Mus musculus Fbxw5, F-box/WD repeat-containing protein 5 [Q9QXW2]

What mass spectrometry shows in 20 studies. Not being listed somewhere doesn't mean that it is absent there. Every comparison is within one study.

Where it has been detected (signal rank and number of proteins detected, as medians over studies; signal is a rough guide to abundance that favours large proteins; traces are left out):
* round spermatids: #1400 of 6100 (2 studies, 1300 to 1400)
* fetal liver HSPCs: #1400 of 3800 (1 study)
* testis: #2600 of 5200 (3 studies, 2100 to 3300)
* midbrain: #2700 of 5100 (1 study)
* soleus muscle: #3100 of 4800 (1 study)
* striatum: #4200 of 7000 (2 studies, 2700 to 5700)
* skeletal muscle: #4000 of 6100 (2 studies, 2500 to 5600)
* heart: #4100 of 6000 (1 study)
* brain: #5600 of 10000 (2 studies, 4900 to 6400)
* primary neurons: #5400 of 9200 (1 study)
* liver: #5400 of 8500 (2 studies, 4300 to 6500)
* kidney: #6600 of 11000 (1 study)

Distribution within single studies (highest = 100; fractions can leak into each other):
* skeletal muscle 100, heart 42, brain 36, stomach 22, down to kidney 17

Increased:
* early diplotene vs late pachytene spermatocytes [sorted male germ cells from mouse testis]: 2.1x (n=3)

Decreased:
* Myc knockout vs control [splenic follicular B cells from mice, sorted and activated in culture with anti-IgM and IL-4 for 24 h]: 2.4x (n=3)
* Slc6a6 (TauT) knockout vs wild type [Lin-negative leukemia stem cells sorted from spleens of leukemic mice]: 1.6x (n=5)
* Pkp2 conditional knockout vs control [right ventricle of mice]: 1.4x (n=5)
* NHWD870 (4 mg/kg, 3 weeks) vs untreated [testis of six-week-old male C57 mice]: 1.5x (n=3)